== Fbl, rRNA 2'-O-methyltransferase fibrillarin, Mus musculus (entries 1 to 227 of 454) ==

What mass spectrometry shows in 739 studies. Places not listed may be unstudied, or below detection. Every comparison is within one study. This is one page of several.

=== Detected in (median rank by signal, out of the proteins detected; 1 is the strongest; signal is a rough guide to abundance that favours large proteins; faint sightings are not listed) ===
- lung adenocarcinoma cells | #83 of 5500 (1 study)
- splenic marginal zone B cells | #82 of 4900 (1 study)
- marginal zone B cells | #83 of 4900 (1 study)
- bone marrow inflammatory monocytes | #120 of 6700 (1 study)
- E0771 cells | #120 of 6000 (1 study)
- spleen B cells | #140 of 5900 (2 studies, 130 to 140)
- MEF cells | #130 of 5100 (1 study)
- orthotopic ovarian tumor | #57 of 930 (1 study)
- hepatoma cells | #190 of 8600 (1 study)
- Y1 cells | #120 of 3400 (1 study)
- CD8+ T cells | #180 of 6500 (15 studies, middle half 160 to 220)
- IMG microglial cells | #200 of 7700 (2 studies, 170 to 220)
- thymus | #200 of 7900 (2 studies, 160 to 240)
- small cell lung cancer cells | #180 of 5700 (1 study)
- mIMCD-3 cells | #170 of 5100 (2 studies, 150 to 200)
- Neuro-2a cells | #180 of 5200 (4 studies, 76 to 300)
- pluripotent stem cells | #210 of 7000 (1 study)
- kidney medullary cells | #180 of 4200 (1 study)
- blood progenitor cells | #250 of 8300 (1 study)
- gastruloids | #200 of 5000 (1 study)
- activated B cells | #250 of 7800 (2 studies, 180 to 320)
- naive CD8+ T cells | #200 of 4700 (2 studies, 84 to 320)
- Ba/F3 cells | #210 of 4900 (3 studies, 180 to 240)
- induced regulatory T cells | #180 of 3800 (1 study)
- T-cell blasts | #200 of 4100 (1 study)
- kidney glomerulus | #290 of 8800 (1 study)
- primary myoblasts | #230 of 5000 (2 studies, 200 to 260)
- lineage-negative bone marrow cells | #220 of 4000 (1 study)
- hematopoietic stem cells | #140 of 1500 (3 studies, 80 to 220)
- colon epithelium (Mus musculus with Citrobacter rodentium) | #280 of 6300 (1 study)
- ovary | #290 of 6900 (2 studies, 200 to 390)
- preCFU-E bone marrow progenitors | #240 of 4400 (1 study)
- retinal progenitor cells | #250 of 4700 (1 study)
- cytotoxic T cells | #300 of 6600 (5 studies, 260 to 460)
- intestinal epithelial cells | #320 of 7300 (1 study)
- LM3 cells | #280 of 5800 (1 study)
- γδT17 cells | #300 of 6100 (1 study)
- Hoxb8-FL cells | #200 of 2600 (1 study)
- hematopoietic progenitor cells | #320 of 6600 (1 study)
- CD4+ T cells | #310 of 6100 (9 studies, middle half 250 to 420)
- embryonic stem cells | #280 of 4900 (26 studies, middle half 200 to 400)
- C2C12 cells | #320 of 6100 (2 studies, 300 to 330)
- AML cells | #300 of 5600 (1 study)
- spleen | #320 of 6300 (12 studies, middle half 170 to 760)
- spermatogonia | #320 of 5900 (2 studies, 290 to 350)
- J774A.1 cells | #320 of 5900 (1 study)
- natural killer cells | #280 of 4600 (2 studies, 240 to 320)
- Hoxb8 progenitor cells | #290 of 4800 (1 study)
- AML12 cells | #270 of 4100 (3 studies, 160 to 310)
- cancer-associated fibroblasts | #310 of 5500 (1 study)
- anterior presomitic mesoderm | #370 of 7500 (1 study)
- bone marrow pro/pre-B cells | #280 of 4200 (1 study)
- Pfa1 cells | #280 of 4100 (1 study)
- inhibitory forebrain neurons | #270 of 3800 (1 study)
- head | #340 of 5800 (1 study)
- somites | #390 of 7500 (1 study)
- Th2 cells | #380 of 7200 (2 studies, 200 to 550)
- posterior presomitic mesoderm | #380 of 7400 (1 study)
- BMA3.1A7 cells | #340 of 5500 (1 study)
- preMegE bone marrow progenitors | #300 of 4200 (1 study)
- Hepa 1-6 cells | #410 of 7800 (1 study)
- splenic CD4+ T cells | #190 of 1700 (1 study)
- CGR8 cells | #360 of 6000 (1 study)
- small intestine | #360 of 6000 (2 studies, 260 to 460)
- LSK hematopoietic stem and progenitor cells | #180 of 1500 (1 study)
- T cells | #330 of 5100 (4 studies, 79 to 1900)
- iKras PDAC cells | #340 of 5100 (1 study)
- spermatocytes | #400 of 7000 (1 study)
- leukemia stem cells | #370 of 6100 (2 studies, 120 to 630)
- large intestine | #420 of 7300 (1 study)
- spinal cord macrophages | #480 of 8400 (1 study)
- neural progenitor cells | #360 of 4600 (2 studies, 280 to 440)
- BV-2 cells | #420 of 6000 (5 studies, 85 to 910)
- embryonic cerebral cortex | #430 of 6200 (2 studies, 390 to 460)
- fetal liver HSPCs | #340 of 3800 (1 study)
- mammary xenograft tumor (Homo sapiens with Mus musculus) | #500 of 8100 (1 study)
- cardiac endothelial cells | #260 of 2100 (1 study)
- colon (Mus musculus with Citrobacter rodentium) | #380 of 4700 (1 study)
- Paneth cells (Mus musculus with Salmonella enterica) | #380 of 4600 (1 study)
- EpH4 cells | #240 of 1800 (1 study)
- immortalized bone marrow-derived macrophages | #380 of 4400 (5 studies, 180 to 400)
- fibroblasts | #450 of 6400 (2 studies, 420 to 480)
- NIH-3T3 cells | #380 of 4300 (9 studies, middle half 270 to 580)
- Paneth cells | #390 of 4600 (1 study)
- liver-recruited macrophages | #390 of 4600 (1 study)
- spleen T cells | #340 of 3300 (1 study)
- B cells | #460 of 6000 (3 studies, 210 to 740)
- mammary tumor cells | #320 of 2800 (2 studies, 170 to 470)
- lymph node T cells | #510 of 7000 (1 study)
- forebrain excitatory neurons | #420 of 4700 (1 study)
- tenocytes | #480 of 6200 (1 study)
- RAW264.7 cells | #440 of 4900 (5 studies, 300 to 830)
- gastric epithelial cells | #420 of 4400 (1 study)
- colon crypt stem cells | #260 of 1600 (1 study)
- activated T cells | #310 of 2300 (1 study)
- pancreatic epithelial cells | #480 of 5400 (1 study)
- muscle stem cells | #500 of 5900 (2 studies, 320 to 690)
- abscess interface (Mus musculus with Staphylococcus aureus) | #310 of 2200 (1 study)
- immortalized macrophages | #390 of 3400 (2 studies, 130 to 650)
- MutuDC cells | #530 of 6400 (1 study)
- embryonic fibroblasts | #460 of 4800 (26 studies, middle half 330 to 690)
- NSC-34 cells | #530 of 6300 (1 study)
- blastocyst | #430 of 4200 (5 studies, 270 to 550)
- activated splenocytes | #480 of 5000 (1 study)
- ML-1 cells | #580 of 7000 (1 study)
- spinal cord stem cell cultures | #490 of 4900 (1 study)
- Th17 cells | #470 of 4600 (2 studies, 140 to 810)
- dorsal root ganglion macrophages | #300 of 1900 (1 study)
- PMJ2-R cells | #140 of 370 (1 study)
- B16-F10 cells | #620 of 7400 (1 study)
- MIN6 cells | #550 of 5600 (2 studies, 340 to 760)
- reprogrammed hepatocytes | #450 of 3800 (1 study)
- N9 microglia | #590 of 6300 (1 study)
- Pfa1 embryonic fibroblasts | #320 of 1900 (1 study)
- pre-B cells | #410 of 3000 (2 studies, 330 to 480)
- glomeruli | #750 of 9700 (1 study)
- cortical projection neurons | #290 of 1400 (1 study)
- cortical thymic epithelial cells | #410 of 2900 (1 study)
- colon absorptive progenitor cells | #310 of 1600 (1 study)
- stomach | #690 of 7700 (3 studies, 540 to 940)
- RIL-175 cells | #340 of 1900 (1 study)
- muscle satellite cells | #410 of 2700 (1 study)
- small intestine epithelium | #520 of 4200 (2 studies, 220 to 810)
- splenic red pulp macrophages | #640 of 6400 (1 study)
- osteoclasts | #470 of 3400 (1 study)
- lymph node fibroblastic reticular cells | #420 of 2800 (1 study)
- lung tumor-derived cells | #340 of 1800 (1 study)
- nucleus pulposus | #540 of 4300 (1 study)
- podocytes | #610 of 5500 (2 studies, 610 to 620)
- neural stem cells | #500 of 3600 (4 studies, 260 to 650)
- neocortex | #600 of 5100 (1 study)
- macrophages | #620 of 5500 (2 studies, 360 to 880)
- colon enterocytes | #330 of 1500 (1 study)
- lung fibroblasts | #710 of 7100 (1 study)
- NCU10K cells | #510 of 3600 (1 study)
- pancreatic cancer cells | #720 of 7100 (1 study)
- LLC cells | #630 of 5500 (1 study)
- paw skin | #710 of 6900 (2 studies, 500 to 920)
- intestinal organoids | #580 of 4600 (3 studies, 270 to 700)
- glomerulus | #570 of 4200 (5 studies, 440 to 1200)
- naive CD4+ T cells | #510 of 3500 (4 studies, 150 to 1100)
- cultured microglia | #730 of 7000 (1 study)
- pancreas | #760 of 7400 (2 studies, 520 to 990)
- hepatocellular carcinoma tumor | #290 of 1100 (1 study)
- CLU177 cells | #570 of 4100 (1 study)
- colon tuft cells | #260 of 830 (1 study)
- cecal submucosal edema | #410 of 2100 (1 study)
- colon epithelial cells | #620 of 4700 (5 studies, 420 to 1200)
- bone marrow monocytes | #580 of 4100 (1 study)
- pericytes | #640 of 5000 (1 study)
- cardiac outflow tract | #720 of 6200 (1 study)
- colon secretory progenitor cells | #310 of 1100 (1 study)
- microglia | #720 of 6000 (9 studies, middle half 320 to 1200)
- intestinal crypts | #580 of 3800 (2 studies, 530 to 620)
- embryo head | #810 of 7400 (1 study)
- 3T3-L1 adipocytes | #520 of 3000 (1 study)
- alveolar type 2 cells | #590 of 3700 (1 study)
- gonadal adipose tissue | #780 of 6400 (1 study)
- pancreatic cancer organoids | #700 of 5100 (1 study)
- neural retina | #780 of 6200 (2 studies, 660 to 900)
- neuroblastoma tumor | #900 of 8200 (2 studies, 430 to 1400)
- glomerular endothelial cells | #640 of 4000 (1 study)
- hepatocytes | #650 of 3900 (5 studies, 300 to 2700)
- muscle-tendon junction | #610 of 3400 (1 study)
- peritoneal exudate cells | #720 of 4700 (1 study)
- peritoneal macrophages | #860 of 6800 (1 study)
- kidney abscess (Mus musculus with Staphylococcus aureus) | #480 of 2100 (1 study)
- MH22a cells | #840 of 6300 (1 study)
- sublingual gland | #690 of 3900 (1 study)
- gonadal white adipocytes | #960 of 7600 (1 study)
- bone marrow-derived dendritic cells | #600 of 2900 (2 studies, 460 to 740)
- blood basophils | #690 of 3700 (1 study)
- bone marrow | #580 of 2600 (5 studies, 380 to 1100)
- adipose tissue | #930 of 6500 (1 study)
- mesangial cells | #680 of 3500 (1 study)
- pulmonary artery smooth muscle cells | #550 of 2200 (1 study)
- TtT/GF cells | #520 of 2000 (1 study)
- lung tumor | #840 of 5000 (2 studies, 360 to 1300)
- bone marrow-derived macrophages | #800 of 4300 (12 studies, middle half 760 to 960)
- subcutaneous white adipose tissue | #1000 of 7100 (2 studies, 770 to 1300)
- back skin | #740 of 3600 (1 study)
- bEnd.3 cells | #920 of 5300 (2 studies, 570 to 1300)
- liver sinusoidal endothelial cells | #1000 of 6500 (1 study)
- cortical cultures (Mus musculus with Human alphaherpesvirus 1) | #820 of 4100 (1 study)
- tail tendon | #620 of 2300 (1 study)
- spinal cord neural stem cells | #940 of 5400 (1 study)
- cortical GFP-negative cells | #820 of 3900 (2 studies, 630 to 1000)
- alveolar macrophages | #830 of 4000 (1 study)
- submandibular gland | #820 of 3900 (1 study)
- Hoxb8-derived neutrophils | #840 of 3900 (1 study)
- bone marrow neutrophils | #820 of 3700 (4 studies, 570 to 1100)
- pancreatic islets | #1000 of 5700 (6 studies, 440 to 1900)
- colon | #800 of 3300 (12 studies, middle half 730 to 1200)
- retina | #860 of 3800 (14 studies, middle half 630 to 920)
- blood myeloid cells | #1100 of 6000 (1 study)
- thoracic aorta | #1200 of 7900 (1 study)
- skin fibroblasts | #1000 of 5400 (1 study)
- dendritic cells | #330 of 560 (1 study)
- intestine | #1200 of 7600 (3 studies, 1000 to 1800)
- calvarial osteoblasts | #990 of 4800 (1 study)
- 8-cell embryo | #900 of 3900 (2 studies, 760 to 1000)
- activated CD4+ T cells | #980 of 4600 (2 studies, 840 to 1100)
- distal colon | #1100 of 6000 (1 study)
- kidney cortex | #610 of 1800 (1 study)
- forepaw | #860 of 3500 (1 study)
- sciatic nerve | #1200 of 6700 (4 studies, 1000 to 1500)
- C2C12 myotubes | #900 of 3800 (3 studies, 340 to 1600)
- proximal colon | #1200 of 5900 (1 study)
- jejunum | #1100 of 5400 (3 studies, 670 to 1500)
- bone marrow-derived dendritic cells (Mus musculus with Murine coronavirus) | #770 of 2600 (1 study)
- primary neurons | #1500 of 9200 (1 study)
- liver | #1100 of 4800 (85 studies, middle half 820 to 1200)
- morula | #620 of 1600 (3 studies, 570 to 680)
- hippocampal neurons | #1300 of 7300 (2 studies, 1200 to 1500)
- cecum | #1000 of 4200 (1 study)
- bone marrow-derived macrophages (Mus musculus with Mycobacterium avium) | #750 of 2100 (1 study)
- bone marrow stromal cells | #460 of 800 (1 study)
- round spermatids | #1300 of 6100 (2 studies, 1000 to 1600)
- lung endothelial cells | #500 of 900 (1 study)
- lens | #930 of 3100 (2 studies, 420 to 1400)
- cortical cultures | #870 of 2700 (2 studies, 740 to 1000)
- testis | #1300 of 5900 (7 studies, 150 to 1900)
- lung | #1300 of 5700 (18 studies, middle half 760 to 1500)
- skeletal muscle endothelial cells | #490 of 810 (1 study)
- skin | #900 of 2600 (4 studies, 580 to 1700)
- aorta | #1200 of 4600 (2 studies, 1100 to 1200)
- RAW264.7 cells (Mus musculus with Streptococcus suis) | #930 of 2800 (1 study)